Caenorhabditis elegans CELE_F35C11.5 Phospholipase A2

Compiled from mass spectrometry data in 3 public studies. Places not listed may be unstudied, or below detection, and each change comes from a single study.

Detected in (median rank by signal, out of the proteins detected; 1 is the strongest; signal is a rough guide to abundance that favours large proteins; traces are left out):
- gonad [no. 1900 of 2700 (1 study)]
- whole animal [no. 3900 of 6000 (1 study)]

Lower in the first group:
- whole Caenorhabditis elegans worms; ufd-3 mutant vs wild type: 4.2× (n=3)
- whole adult Caenorhabditis elegans worms fed E. coli HT115; tif-1A RNAi vs control RNAi at adult day 12: 2.7× (n=5)